# Protein content of Streptococcus pneumoniae strain 4496 grown in serum (1 to 243 of 973)

Streptococcus pneumoniae is a Gram-positive bacterium that causes pneumonia, meningitis and sepsis. Here a clinical strain was placed in serum, which imitates conditions in the bloodstream during invasive infection, at a starting density of OD600 0.5 and incubated for two hours at 37 °C. Whole-cell proteins were then measured by label-free SWATH mass spectrometry.

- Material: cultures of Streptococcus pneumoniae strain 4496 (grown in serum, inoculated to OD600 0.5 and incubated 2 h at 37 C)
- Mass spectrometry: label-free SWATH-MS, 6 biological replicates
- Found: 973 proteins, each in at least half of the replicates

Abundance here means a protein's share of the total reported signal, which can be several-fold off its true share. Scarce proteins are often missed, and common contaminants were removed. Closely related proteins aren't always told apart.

Rank	Gene or accession	Name	Amount (%)
1	WP_000260685.1	type I glyceraldehyde-3-phosphate dehydrogenase	3.3
2	WP_127820818.1	elongation factor Tu	1.9
3	spxB	Pyruvate oxidase	1.7
4	WP_000120709.1	L-lactate oxidase	1.5
5	WP_000022813.1	phosphopyruvate hydratase	1.3
6	WP_000395924.1	type 1 glycerol-3-phosphate oxidase	1.1
7	WP_000013542.1	50S ribosomal protein L5	1.1
8	WP_000095478.1	extracellular solute-binding protein	1.1
9	WP_000185363.1	ornithine carbamoyltransferase	1
10	WP_001096743.1	phosphoglycerate kinase	1
11	WP_127820709.1	PTS mannose transporter subunit IIAB	1
12	WP_001196960.1	50S ribosomal protein L7/L12	1
13	WP_000094616.1	arginine deiminase	0.87
14	WP_000512911.1	50S ribosomal protein L2	0.86
15	WP_001029580.1	thioredoxin	0.83
16	WP_001019003.1	fructose-bisphosphate aldolase	0.79
17	SP_0092	Carbohydrate ABC transporter substrate-binding protein	0.78
18	WP_000672121.1	carbohydrate ABC transporter substrate-binding protein	0.78
19	WP_000679955.1	YSIRK-type signal peptide-containing protein	0.77
20	WP_000090347.1	elongation factor G	0.76
21	rpsA	Small ribosomal subunit protein bS1	0.76
22	WP_001229115.1	tagatose-bisphosphate aldolase	0.76
23	WP_001042808.1	pyruvate kinase	0.74
24	WP_000018260.1	glucose-6-phosphate isomerase	0.69
25	WP_000031573.1	chaperonin GroEL	0.68
26	WP_000204727.1	L-lactate dehydrogenase	0.67
27	WP_000874201.1	30S ribosomal protein S5	0.67
28	WP_000092756.1	30S ribosomal protein S4	0.67
29	WP_000116469.1	trigger factor	0.65
30	WP_000167765.1	acetate kinase	0.64
31	WP_000529936.1	30S ribosomal protein S3	0.63
32	WP_001846556.1	DNA-directed RNA polymerase subunit beta'	0.63
33	WP_000033102.1	phosphopentomutase	0.61
34	WP_000064115.1	Asp23/Gls24 family envelope stress response protein	0.57
35	WP_001044624.1	50S ribosomal protein L13	0.53
36	WP_000240129.1	phosphoglycerate mutase	0.52
37	WP_001018251.1	30S ribosomal protein S15	0.52
38	WP_001262221.1	ribosome recycling factor	0.5
39	WP_000568988.1	DNA-directed RNA polymerase subunit alpha	0.5
40	WP_000039617.1	NAD(P)H-dependent oxidoreductase	0.5
41	WP_127820826.1	cell division protein FtsZ	0.5
42	WP_001826536.1	uracil phosphoribosyltransferase	0.49
43	WP_127820832.1	LPXTG-anchored neuraminidase NanA	0.48
44	WP_000268466.1	30S ribosomal protein S2	0.48
45	WP_000434652.1	thioredoxin	0.48
46	WP_001134457.1	N-acetylglucosamine-6-phosphate deacetylase	0.47
47	WP_000158788.1	NADP-dependent phosphogluconate dehydrogenase	0.46
48	WP_000199268.1	endopeptidase	0.46
49	WP_000766087.1	50S ribosomal protein L15	0.46
50	WP_001036128.1	BMP family ABC transporter substrate-binding protein	0.44
51	atpA	ATP synthase subunit alpha	0.44
52	WP_000031086.1	glutamate--tRNA ligase	0.43
53	WP_000808063.1	elongation factor Ts	0.43
54	WP_000245505.1	30S ribosomal protein S8	0.41
55	WP_000331493.1	50S ribosomal protein L17	0.41
56	WP_127820779.1	phosphoenolpyruvate--protein phosphotransferase	0.41
57	WP_000742233.1	peptide ABC transporter substrate-binding protein	0.4
58	WP_000710764.1	type B 50S ribosomal protein L31	0.4
59	WP_000114493.1	Fe-S cluster assembly ATPase SufC	0.39
60	WP_000036769.1	NADH oxidase	0.39
61	WP_000591089.1	cysteine--tRNA ligase	0.37
62	WP_000087873.1	30S ribosomal protein S7	0.37
63	WP_127820698.1	choline-binding protein	0.36
64	WP_000034662.1	molecular chaperone DnaK	0.35
65	WP_000864625.1	glucosamine-6-phosphate deaminase	0.35
66	WP_000814070.1	proline--tRNA ligase	0.34
67	WP_127820823.1	sn-glycerol-3-phosphate ABC transporter ATP-binding protein UgpC	0.33
68	WP_000067854.1	transketolase	0.33
69	WP_000073428.1	IMP dehydrogenase	0.33
70	WP_001149118.1	aminopeptidase	0.33
71	WP_000013423.1	carbamate kinase	0.33
72	WP_000260640.1	formate C-acetyltransferase	0.32
73	WP_000772918.1	50S ribosomal protein L29	0.31
74	WP_001291649.1	endolytic transglycosylase MltG	0.31
75	WP_000907145.1	DNA-directed RNA polymerase subunit beta	0.3
76	WP_001152988.1	DNA gyrase subunit A	0.3
77	WP_001844007.1	DegT/DnrJ/EryC1/StrS aminotransferase family protein	0.3
78	WP_061370753.1	glycerol kinase	0.3
79	WP_000146947.1	phosphocarrier protein HPr	0.29
80	WP_000199558.1	NADP-specific glutamate dehydrogenase	0.29
81	WP_000136861.1	PTS mannose/fructose/sorbose transporter family subunit IID	0.29
82	WP_000521410.1	phosphoglucosamine mutase	0.28
83	WP_000774063.1	beta-ketoacyl-[acyl-carrier-protein] synthase II	0.28
84	WP_000164111.1	translational GTPase TypA	0.27
85	rplF	Large ribosomal subunit protein uL6	0.27
86	WP_000546881.1	tyrosine--tRNA ligase	0.27
87	WP_127820851.1	cholesterol-dependent cytolysin pneumolysin	0.27
88	WP_000094360.1	F0F1 ATP synthase subunit beta	0.27
89	WP_000685088.1	nucleotide sugar dehydrogenase	0.27
90	WP_000599104.1	ribosome-associated translation inhibitor RaiA	0.26
91	WP_000797065.1	Fe-S cluster assembly protein SufB	0.25
92	WP_127820730.1	YSIRK-type signal peptide-containing protein	0.25
93	WP_001050436.1	adenylate kinase	0.25
94	WP_000747993.1	aspartate--ammonia ligase	0.25
95	guaA	GMP synthase [glutamine-hydrolyzing]	0.25
96	WP_000724951.1	amino acid ABC transporter substrate-binding protein	0.25
97	WP_000990606.1	catabolite control protein A	0.25
98	WP_001162690.1	dihydrolipoyl dehydrogenase	0.25
99	WP_000958947.1	FAD-containing oxidoreductase	0.25
100	WP_000649471.1	alcohol dehydrogenase	0.24
101	WP_000820852.1	ATP-dependent 6-phosphofructokinase	0.23
102	WP_050207243.1	dipeptidase PepV	0.23
103	prsA	Foldase protein PrsA	0.23
104	WP_000205044.1	adenylosuccinate synthase	0.23
105	WP_000202235.1	UTP--glucose-1-phosphate uridylyltransferase GalU	0.23
106	WP_000090781.1	30S ribosomal protein S13	0.22
107	WP_000963953.1	SPFH domain-containing protein	0.22
108	WP_000087897.1	triose-phosphate isomerase	0.22
109	WP_000744553.1	ATP-dependent metallopeptidase FtsH/Yme1/Tma family protein	0.22
110	WP_000121713.1	phospho-sugar mutase	0.21
111	WP_000533766.1	30S ribosomal protein S19	0.21
112	WP_127820744.1	DUF4982 domain-containing protein	0.21
113	WP_054377095.1	ribose-phosphate diphosphokinase	0.21
114	WP_000950144.1	glycogen/starch/alpha-glucan family phosphorylase	0.2
115	WP_000036668.1	DAK2 domain-containing protein	0.2
116	WP_000991634.1	aminopeptidase C	0.2
117	WP_001214397.1	UDP-glucuronate 4-epimerase	0.2
118	WP_000451584.1	phosphate acetyltransferase	0.19
119	WP_000051195.1	CsbD family protein	0.19
120	WP_000029272.1	galactose-6-phosphate isomerase subunit LacA	0.19
121	WP_000036043.1	manganese-dependent inorganic pyrophosphatase	0.19
122	WP_001122900.1	type I glutamate--ammonia ligase	0.19
123	WP_001844622.1	carbamoyl-phosphate synthase large subunit	0.19
124	pyrDA	Probable dihydroorotate dehydrogenase A (fumarate)	0.19
125	WP_001035707.1	polysaccharide biosynthesis protein	0.19
126	WP_050204452.1	PTS fructose transporter subunit IIC	0.19
127	WP_000811753.1	alanine--tRNA ligase	0.19
128	WP_001218707.1	redox-regulated ATPase YchF	0.19
129	WP_000974746.1	superoxide dismutase	0.19
130	WP_000869675.1	aspartate kinase	0.18
131	WP_127820771.1	peptidase T	0.18
132	WP_000224423.1	2,3-butanediol dehydrogenase	0.18
133	WP_127820866.1	NAD(P)H-dependent glycerol-3-phosphate dehydrogenase	0.18
134	WP_000763053.1	3-oxoacyl-[acyl-carrier-protein] reductase	0.18
135	WP_000199369.1	NADP-dependent glyceraldehyde-3-phosphate dehydrogenase	0.18
136	WP_000331980.1	ribonuclease J	0.18
137	WP_000039210.1	translation initiation factor IF-2	0.18
138	WP_000156967.1	PTS system mannose/fructose/N-acetylgalactosamine-transporter subunit IIB	0.18
139	WP_127820858.1	bifunctional acetaldehyde-CoA/alcohol dehydrogenase	0.18
140	WP_001156799.1	alpha-glucosidase	0.17
141	WP_000058201.1	phosphoenolpyruvate carboxylase	0.17
142	WP_001085809.1	50S ribosomal protein L11	0.17
143	WP_000256028.1	thiol peroxidase	0.17
144	WP_127820834.1	preprotein translocase subunit SecA	0.17
145	WP_000842588.1	peptide ABC transporter substrate-binding protein	0.17
146	WP_078375446.1	DNA repair protein RadA	0.17
147	WP_000376736.1	transcription termination/antitermination protein NusG	0.17
148	WP_000857426.1	enoyl-[acyl-carrier-protein] reductase FabK	0.16
149	WP_127820778.1	class 1b ribonucleoside-diphosphate reductase subunit alpha	0.16
150	WP_000064410.1	bifunctional UDP-N-acetylglucosamine diphosphorylase/glucosamine-1-phosphate N-acetyltransferase GlmU	0.16
151	WP_000064828.1	septation ring formation regulator EzrA	0.16
152	metN	Methionine import ATP-binding protein MetN	0.16
153	WP_000075973.1	30S ribosomal protein S9	0.16
154	WP_001843973.1	50S ribosomal protein L30	0.16
155	glyA	Serine hydroxymethyltransferase	0.16
156	WP_000858242.1	siderophore ABC transporter substrate-binding protein	0.16
157	WP_127820716.1	DUF1846 domain-containing protein	0.16
158	WP_000590563.1	PTS sugar transporter subunit IIB	0.15
159	WP_001055347.1	50S ribosomal protein L23	0.15
160	WP_127820804.1	ABC transporter substrate-binding protein	0.15
161	WP_001287278.1	50S ribosomal protein L10	0.15
162	WP_000109957.1	CsbD family protein	0.15
163	WP_000768069.1	isoleucine--tRNA ligase	0.15
164	WP_000272306.1	thioredoxin-disulfide reductase	0.15
165	WP_000790743.1	iron-siderophore ABC transporter substrate-binding protein	0.15
166	WP_042516136.1	polyribonucleotide nucleotidyltransferase	0.15
167	gatA	Glutamyl-tRNA(Gln) amidotransferase subunit A	0.15
168	WP_000164758.1	glycine--tRNA ligase subunit beta	0.15
169	WP_050104093.1	adenylosuccinate lyase	0.15
170	WP_000884249.1	serine--tRNA ligase	0.15
171	WP_000670163.1	nitroreductase family protein	0.15
172	metK	S-adenosylmethionine synthase	0.15
173	WP_000339022.1	bifunctional Cof-type HAD-IIB family hydrolase/peptidylprolyl isomerase	0.15
174	WP_001085675.1	50S ribosomal protein L1	0.14
175	WP_000863631.1	signal recognition particle protein	0.14
176	WP_001068669.1	50S ribosomal protein L19	0.14
177	WP_127820802.1	ABC transporter ATP-binding protein	0.14
178	WP_127820863.1	arginine--tRNA ligase	0.14
179	WP_127820872.1	alpha-mannosidase	0.14
180	WP_001151785.1	30S ribosomal protein S6	0.14
181	WP_000334264.1	glutamine--fructose-6-phosphate transaminase (isomerizing)	0.14
182	WP_001291372.1	methionine--tRNA ligase	0.14
183	WP_000243919.1	aminopeptidase	0.14
184	WP_127820737.1	valine--tRNA ligase	0.14
185	WP_000216382.1	homoserine dehydrogenase	0.14
186	WP_000767195.1	DUF1827 family protein	0.14
187	WP_127820727.1	acetyl-CoA carboxylase biotin carboxylase subunit	0.13
188	WP_000032273.1	transcription termination/antitermination protein NusA	0.13
189	WP_000666471.1	pyridoxal phosphate-dependent aminotransferase	0.13
190	WP_000201898.1	RNA polymerase sigma factor RpoD	0.13
191	WP_000220953.1	tRNA uridine-5-carboxymethylaminomethyl(34) synthesis enzyme MnmG	0.13
192	WP_000143445.1	purine-nucleoside phosphorylase	0.13
193	WP_127820706.1	leucine--tRNA ligase	0.13
194	WP_000818137.1	50S ribosomal protein L22	0.13
195	WP_000767472.1	exodeoxyribonuclease III	0.13
196	WP_127820827.1	cell division protein FtsA	0.13
197	pyrG	CTP synthase	0.13
198	WP_000443573.1	DUF1797 family protein	0.13
199	WP_000507059.1	IreB family regulatory phosphoprotein	0.13
200	WP_127820692.1	phosphoribosylformylglycinamidine synthase	0.13
201	WP_000138517.1	pyridoxal 5'-phosphate synthase lyase subunit PdxS	0.13
202	WP_001040011.1	PBP1A family penicillin-binding protein	0.12
203	WP_000958770.1	ATP-binding cassette domain-containing protein	0.12
204	WP_000083731.1	methylenetetrahydrofolate--tRNA-(uracil(54)-C(5))-methyltransferase (FADH(2)-oxidizing) TrmFO	0.12
205	WP_001008677.1	Asp-tRNA(Asn)/Glu-tRNA(Gln) amidotransferase subunit GatB	0.12
206	WP_000676139.1	glucose-1-phosphate thymidylyltransferase	0.12
207	WP_001207696.1	ribosome biogenesis GTPase Der	0.12
208	WP_000065637.1	ribonuclease J	0.12
209	lytA	Autolysin	0.12
210	WP_000078580.1	ROK family glucokinase	0.12
211	WP_000054201.1	ABC transporter ATP-binding protein	0.12
212	WP_050203507.1	DUF4479 domain-containing protein	0.12
213	WP_001272941.1	peptide deformylase	0.12
214	WP_001142332.1	30S ribosomal protein S12	0.11
215	WP_000218054.1	ketol-acid reductoisomerase	0.11
216	WP_000864061.1	3-deoxy-7-phosphoheptulonate synthase	0.11
217	WP_127820715.1	ATP-dependent Clp protease ATP-binding subunit	0.11
218	WP_000290417.1	50S ribosomal protein L32	0.11
219	WP_000029860.1	cysteine synthase A	0.11
220	WP_001156537.1	UDP-glucose 4-epimerase GalE	0.11
221	WP_000206761.1	carboxymuconolactone decarboxylase family protein	0.11
222	WP_050204450.1	1-phosphofructokinase	0.11
223	WP_000448724.1	alpha-ketoacid dehydrogenase subunit beta	0.11
224	WP_000595762.1	hypothetical protein	0.11
225	WP_000917601.1	DeoR/GlpR transcriptional regulator	0.11
226	WP_127820756.1	Fe-S cluster assembly protein SufD	0.11
227	WP_078137281.1	tRNA dihydrouridine synthase DusB	0.11
228	WP_000568640.1	elongation factor P	0.11
229	WP_127820714.1	PASTA domain-containing protein	0.11
230	WP_000244122.1	oligoendopeptidase F	0.11
231	WP_000131462.1	dTDP-4-dehydrorhamnose 3,5-epimerase	0.11
232	WP_000671133.1	DEAD/DEAH box helicase	0.11
233	WP_000040907.1	aminopeptidase P family protein	0.11
234	WP_001130038.1	hypothetical protein	0.1
235	WP_000628994.1	ROK family transcriptional regulator	0.1
236	prfC	Peptide chain release factor 3	0.1
237	WP_000608349.1	threonine--tRNA ligase	0.1
238	amiF	Oligopeptide transport ATP-binding protein AmiF	0.1
239	WP_000830864.1	aspartate--tRNA ligase	0.1
240	WP_000068664.1	30S ribosomal protein S18	0.1
241	WP_000141505.1	dTDP-glucose 4,6-dehydratase	0.1
242	lysS	Lysine--tRNA ligase	0.1
243	WP_000632725.1	tRNA uridine-5-carboxymethylaminomethyl(34) synthesis GTPase MnmE	0.099

Glycolytic enzymes such as glyceraldehyde-3-phosphate dehydrogenase, enolase and phosphoglycerate kinase rank near the top, as expected for a fermentative streptococcus. So do pyruvate oxidase SpxB, L-lactate oxidase and glycerol-3-phosphate oxidase, which are oxidases that generate hydrogen peroxide. Arginine deiminase and ornithine carbamoyltransferase of the arginine deiminase pathway are also prominent.